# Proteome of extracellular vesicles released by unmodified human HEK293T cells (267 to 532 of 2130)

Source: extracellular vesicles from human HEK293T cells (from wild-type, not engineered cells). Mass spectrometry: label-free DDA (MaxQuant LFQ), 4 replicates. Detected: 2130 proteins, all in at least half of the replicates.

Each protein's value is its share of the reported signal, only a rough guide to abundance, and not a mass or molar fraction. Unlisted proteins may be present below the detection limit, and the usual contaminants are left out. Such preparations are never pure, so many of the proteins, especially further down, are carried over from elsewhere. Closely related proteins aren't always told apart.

- ARRDC1  0.059%, usual location: cell membrane
- RUVBL2  0.059%, usual location: nucleus and nucleoplasm
- UBR4  0.058%, usual location: cytoplasm and cytoskeleton
- VAMP3  0.058%, usual location: early endosome membrane and recycling endosome membrane
- CCT5  0.058%, usual location: cytoplasm and cytoskeleton
- TRIM28  0.058%, usual location: nucleus
- JUP  0.058%, usual location: cell junction and adherens junction
- PRPF19  0.058%, usual location: nucleus and nucleoplasm
- ATIC  0.057%, usual location: cytoplasm and cytosol
- VTA1  0.057%, usual location: cytoplasm and endosome membrane
- CDC42  0.057%, usual location: cell membrane and cytoplasm
- PRMT1  0.057%, usual location: nucleus and nucleoplasm
- ARF1  0.056%, usual location: Golgi and synapse
- SLC7A5  0.056%, usual location: apical cell membrane and cell membrane
- RPS14  0.056%, usual location: cytoplasm and nucleus
- FBN2  0.056%, usual location: secreted and extracellular space
- IGF2BP1  0.055%, usual location: nucleus and cytoplasm
- GNAS  0.055%, usual location: cell membrane
- HNRNPM  0.055%, usual location: nucleus and nucleolus
- FLNA  0.055%, usual location: cytoplasm and cell cortex
- CHMP2A  0.054%, usual location: late endosome membrane and nucleus
- MCM2  0.054%, usual location: nucleus and chromosome
- CCT8  0.054%, usual location: cytoplasm and cytoskeleton
- PRMT5  0.054%, usual location: cytoplasm and nucleus
- MARS1  0.053%, usual location: cytoplasm and cytosol
- EIF3B  0.053%, usual location: cytoplasm and stress granule
- FRAS1  0.053%, usual location: cell membrane
- NTN1  0.052%, usual location: secreted and cytoplasm
- EPB41L3  0.052%, usual location: cytoplasm and cytoskeleton
- RPS15  0.052%, usual location: cytoplasm
- VPS4B  0.052%, usual location: late endosome membrane
- CLU  0.052%, usual location: secreted and cytoplasm
- STXBP3  0.052%, usual location: cytoplasm and cytosol
- TKT  0.052%
- TOP1  0.052%, usual location: nucleus and nucleolus
- EIF3L  0.052%, usual location: cytoplasm
- NRAS  0.052%, usual location: cell membrane and Golgi
- RPS25  0.051%, usual location: cytoplasm
- MVB12B  0.051%, usual location: endosome and late endosome membrane
- TUBB2B  0.05%, usual location: cytoplasm and cytoskeleton
- CHMP2B  0.05%, usual location: cytoplasm and cytosol
- SMC4  0.05%, usual location: nucleus and cytoplasm
- ILF2  0.05%, usual location: nucleus and nucleolus
- RAB1A  0.05%, usual location: Golgi and endoplasmic reticulum
- CDK1  0.049%, usual location: nucleus and cytoplasm
- SF3B3  0.049%, usual location: nucleus
- CCT4  0.049%, usual location: cytoplasm and melanosome
- NEDD4L  0.049%, usual location: cytoplasm and Golgi
- EIF5A/EIF5AL1  0.048%, usual location: cytoplasm and nucleus
- NRP1  0.048%, usual location: secreted and mitochondrion
- RPL9  0.048%, usual location: cytoplasm
- NME2  0.048%, usual location: cytoplasm and cell projection
- MCM5  0.048%, usual location: nucleus and chromosome
- FARSA  0.048%, usual location: cytoplasm
- MPZL1  0.047%, usual location: membrane
- PTPRF  0.047%, usual location: membrane
- ANXA5  0.047%
- KIF23  0.047%, usual location: nucleus and cytoplasm
- ACTR1A  0.047%, usual location: cytoplasm and cytoskeleton
- VAMP7  0.046%, usual location: cytoplasmic vesicle and secretory vesicle membrane
- RTCB  0.046%, usual location: nucleus and cytoplasm
- PSMD13  0.046%
- PGAM1  0.046%
- RPS7  0.045%, usual location: cytoplasm and cytoskeleton
- DHX15  0.045%, usual location: nucleus and nucleolus
- HSPG2  0.045%, usual location: secreted and extracellular space
- COPB1  0.045%, usual location: cytoplasm and Golgi
- MITD1  0.045%, usual location: late endosome membrane and midbody
- PSMD7  0.045%
- PSMD6  0.045%
- SCRIB  0.044%, usual location: cell membrane and cell junction
- RPA1  0.044%, usual location: nucleus and pml body
- RAB35  0.044%, usual location: cell membrane and membrane
- BUB3  0.044%, usual location: nucleus and chromosome
- USP9X  0.044%, usual location: cytoplasm and cytosol
- MATR3  0.044%, usual location: nucleus
- CD276  0.044%, usual location: membrane
- RPS19  0.044%, usual location: cytoplasm and nucleus
- PPP2CA  0.044%, usual location: cytoplasm and nucleus
- HSPA6  0.044%
- COCH  0.044%, usual location: secreted and extracellular space
- LTBP1  0.044%, usual location: secreted and extracellular space
- GLA  0.044%, usual location: lysosome
- EHD4  0.044%, usual location: early endosome membrane and recycling endosome membrane
- PFN1  0.043%, usual location: cytoplasm and cytoskeleton
- ITGA6  0.043%, usual location: cell membrane
- M6PR  0.043%, usual location: lysosome
- HUWE1  0.043%, usual location: cytoplasm and nucleus
- IQGAP1  0.043%, usual location: cell membrane and nucleus
- CPD  0.043%, usual location: cell membrane
- GARS1  0.042%, usual location: cytoplasm and cell projection
- SMC2  0.042%, usual location: nucleus and cytoplasm
- CXADR  0.042%, usual location: cell membrane and basolateral cell membrane
- CHMP1B  0.042%, usual location: cytoplasm and cytosol
- GNG12  0.042%, usual location: cell membrane
- PFAS  0.041%, usual location: cytoplasm
- CLSTN1  0.041%, usual location: postsynaptic cell membrane and endoplasmic reticulum
- RAB5C  0.041%, usual location: cell membrane and early endosome membrane
- CD99  0.041%, usual location: membrane
- VARS1  0.041%
- PLS3  0.041%, usual location: cytoplasm
- CCT6A  0.04%, usual location: cytoplasm
- SCARB2  0.04%, usual location: lysosome
- GSTP1  0.04%, usual location: cytoplasm and mitochondrion
- CCT7  0.04%, usual location: cytoplasm
- STMN1  0.04%, usual location: cytoplasm and cytoskeleton
- SERINC1  0.039%, usual location: endoplasmic reticulum
- TM9SF2  0.039%, usual location: endosome membrane and Golgi
- DNAJA2  0.039%, usual location: membrane
- HNRNPA1  0.039%, usual location: nucleus and cytoplasm
- NPEPPS  0.039%, usual location: cytoplasm and cytosol
- COL6A1  0.039%, usual location: secreted and extracellular space
- COPB2  0.038%, usual location: cytoplasm and cytosol
- PXDN  0.038%, usual location: secreted and extracellular space
- HNRNPK  0.038%, usual location: cytoplasm and nucleus
- EIF3I  0.038%, usual location: cytoplasm
- AARS1  0.038%, usual location: cytoplasm and nucleus
- RRAS2  0.038%, usual location: cell membrane and Golgi
- SNAP23  0.038%, usual location: cell membrane and synapse
- PRDX2  0.038%, usual location: cytoplasm
- PSMD12  0.038%
- GDI2  0.038%, usual location: cytoplasm and membrane
- PAICS  0.038%
- CSPG5  0.037%, usual location: cell membrane and synaptic cell membrane
- STX4  0.037%, usual location: cell membrane and cell projection
- SLC2A1  0.037%, usual location: cell membrane and melanosome
- MCM4  0.037%, usual location: nucleus and chromosome
- H3-7  0.037%, usual location: nucleus and chromosome
- PYGL  0.037%, usual location: cytoplasm and cytosol
- RBBP4  0.036%, usual location: nucleus and chromosome
- EDIL3  0.036%, usual location: secreted
- RPL23A  0.036%, usual location: cytoplasm and nucleus
- HYOU1  0.036%, usual location: endoplasmic reticulum
- SUPT16H  0.036%, usual location: nucleus and chromosome
- ATP2B4  0.036%, usual location: cell membrane and cell projection
- NOTCH2  0.036%, usual location: cell membrane and nucleus
- RAB11B/RAB11A  0.035%, usual location: recycling endosome membrane and cytoplasmic vesicle
- MVB12A  0.035%, usual location: cytoplasm and nucleus
- FERMT2  0.035%, usual location: cytoplasm and cell cortex
- VPS37B  0.035%, usual location: late endosome membrane
- GCN1  0.035%, usual location: cytoplasm
- ALDH16A1  0.035%
- RACGAP1  0.035%, usual location: nucleus and cytoplasm
- CD47  0.035%, usual location: cell membrane
- SCAMP1  0.035%, usual location: Golgi and recycling endosome membrane
- CAND1  0.034%, usual location: cytoplasm and nucleus
- TXN  0.034%, usual location: nucleus and cytoplasm
- SLC7A1  0.034%, usual location: cell membrane
- RPL37  0.034%, usual location: cytoplasm
- PTX3  0.034%, usual location: secreted
- CHMP1A  0.034%, usual location: cytoplasm and endosome membrane
- LYN  0.034%, usual location: cell membrane and nucleus
- YARS1  0.034%, usual location: cytoplasm and nucleus
- EFNB1  0.034%, usual location: cell membrane and membrane raft
- AFDN  0.034%, usual location: cell junction and adherens junction
- ATP5F1B  0.034%, usual location: mitochondrion
- H2AZ2/H2AZ1  0.033%, usual location: nucleus and chromosome
- YWHAG  0.033%, usual location: cytoplasm and cytosol
- HNRNPR  0.033%, usual location: nucleus and microsome
- CTNNB1  0.033%, usual location: cytoplasm and nucleus
- STOM  0.033%, usual location: cell membrane and cytoplasm
- MYH10  0.033%, usual location: cell projection and lamellipodium
- DDX17  0.033%, usual location: nucleus and nucleolus
- ANXA7  0.032%
- SLC39A6  0.032%, usual location: cell membrane and cell projection
- DIS3  0.032%, usual location: cytoplasm and nucleus
- VPS37C  0.032%, usual location: late endosome membrane
- NPTX1  0.032%, usual location: secreted and cytoplasmic vesicle
- DDB1  0.032%, usual location: cytoplasm and nucleus
- GLUD1/GLUD2  0.032%, usual location: mitochondrion and endoplasmic reticulum
- STRAP  0.032%, usual location: cytoplasm and nucleus
- ITGAV  0.032%, usual location: cell membrane and cell junction
- ATP5F1A  0.031%, usual location: mitochondrion and cell membrane
- H2BC4/H2BC14/H2BC15/…  0.031%, usual location: nucleus and chromosome
- DCTN1  0.031%, usual location: cytoplasm and cytoskeleton
- SND1  0.031%, usual location: cytoplasm and nucleus
- MYO1C  0.03%, usual location: cytoplasm and nucleus
- PRPF8  0.03%, usual location: nucleus
- KHDRBS1  0.03%, usual location: nucleus and cytoplasm
- ATRN  0.03%, usual location: cell membrane and secreted
- MOXD1  0.03%, usual location: endoplasmic reticulum
- RAB14  0.03%, usual location: recycling endosome and early endosome membrane
- RANBP1  0.03%
- ATP6V0A1  0.03%, usual location: cytoplasmic vesicle and clathrin-coated vesicle membrane
- EPB41  0.03%, usual location: cytoplasm and cytoskeleton
- ABCE1  0.03%, usual location: cytoplasm and mitochondrion
- COL4A2  0.029%, usual location: secreted and extracellular space
- SMOC1  0.029%, usual location: secreted and extracellular space
- PTGES3  0.029%, usual location: cytoplasm
- CYFIP1  0.029%, usual location: cytoplasm and perinuclear region
- HNRNPA2B1  0.029%, usual location: nucleus and nucleoplasm
- CSPG4  0.029%, usual location: cell membrane and apical cell membrane
- RARS1  0.029%, usual location: cytoplasm and cytosol
- CTPS1  0.029%, usual location: cytoplasm and cytosol
- RPL23  0.028%, usual location: cytoplasm
- SOD1  0.028%, usual location: cytoplasm and nucleus
- H1-0  0.028%, usual location: nucleus and chromosome
- RPL35  0.028%, usual location: cytoplasm
- TSPAN14  0.028%, usual location: cell membrane
- SH3GL1  0.028%, usual location: cytoplasm and early endosome membrane
- RPS17  0.028%, usual location: cytoplasm and nucleus
- STAMBP  0.028%, usual location: nucleus and membrane
- SF3B1  0.028%, usual location: nucleus
- CDH2  0.028%, usual location: cell membrane and sarcolemma
- DDX3X  0.028%, usual location: cell membrane and nucleus
- YWHAQ  0.028%, usual location: cytoplasm
- ALDH9A1  0.028%, usual location: cytoplasm and cytosol
- PRDX6  0.028%, usual location: cytoplasm and lysosome
- ITGA4  0.027%, usual location: membrane
- PPP2R1A  0.027%, usual location: cytoplasm and nucleus
- POLR2B  0.027%, usual location: nucleus
- EIF3D  0.027%, usual location: cytoplasm
- SRSF3  0.027%, usual location: nucleus and cytoplasm
- DYNC1LI1  0.027%, usual location: cytoplasm and chromosome
- RAP2B  0.027%, usual location: recycling endosome membrane
- TTLL12  0.027%, usual location: cytoplasm and midbody
- SLITRK5  0.027%, usual location: membrane
- PDCD6  0.027%, usual location: endoplasmic reticulum and cytoplasmic vesicle
- HNRNPL  0.027%, usual location: nucleus and nucleoplasm
- GPC4  0.026%, usual location: cell membrane and secreted
- CSE1L  0.026%, usual location: cytoplasm and nucleus
- RCC2  0.026%, usual location: nucleus and nucleolus
- SLC12A2  0.026%, usual location: basolateral cell membrane
- FREM2  0.026%, usual location: cell membrane
- SRSF2  0.026%, usual location: nucleus and nucleoplasm
- GPC6  0.026%, usual location: cell membrane and secreted
- SMPDL3B  0.026%, usual location: secreted and cell membrane
- ALDH18A1  0.026%, usual location: mitochondrion
- APEH  0.026%, usual location: cytoplasm
- XPO1  0.026%, usual location: cytoplasm and nucleus
- HSPA4  0.026%, usual location: cytoplasm
- PLXNA1  0.026%, usual location: cell membrane
- PSMD14  0.026%
- ENPP1  0.026%, usual location: cell membrane and basolateral cell membrane
- H2AC6  0.025%, usual location: nucleus and chromosome
- TPP2  0.025%, usual location: cytoplasm and nucleus
- PFKL  0.025%, usual location: cytoplasm
- TLN1  0.025%, usual location: cell projection and ruffle membrane
- MCM3  0.025%, usual location: nucleus and chromosome
- RAB8A  0.025%, usual location: cell membrane and Golgi
- ATP2B1  0.025%, usual location: cell membrane and basolateral cell membrane
- ACACA  0.025%, usual location: cytoplasm and cytosol
- WDR77  0.025%, usual location: nucleus and cytoplasm
- SYMPK  0.025%, usual location: cytoplasm and cytoskeleton
- SRI  0.025%, usual location: cytoplasm and sarcoplasmic reticulum membrane
- RPS12  0.025%, usual location: cytoplasm and nucleus
- NECTIN2  0.025%, usual location: cell membrane
- RAP1B/RAP1BL  0.025%, usual location: cell membrane and cytoplasm
- RHOG  0.025%, usual location: cell membrane
- GNA13  0.025%, usual location: cell membrane and melanosome
- NCKAP1  0.025%, usual location: cell membrane and cell projection
- PLXNB2  0.025%, usual location: cell membrane
- WDR1  0.025%, usual location: cytoplasm and cytoskeleton
- SNRPD2  0.025%, usual location: cytoplasm and cytosol
- NHERF2  0.024%, usual location: endomembrane system and nucleus
- MYL6  0.024%
- EIF4A3  0.024%, usual location: nucleus and cytoplasm
- ITGA8  0.024%, usual location: membrane and cell membrane
- EFTUD2  0.024%, usual location: nucleus
- RAB6A  0.024%, usual location: Golgi and cytoplasmic vesicle
- ADAM9  0.024%, usual location: cell membrane and secreted
- FKBP4  0.024%, usual location: cytoplasm and cytosol
- CLIC1  0.024%, usual location: nucleus and cytoplasm
- PLOD1  0.024%, usual location: rough endoplasmic reticulum membrane
- ARHGDIA  0.024%, usual location: cytoplasm
- EDC4  0.024%, usual location: cytoplasm and p-body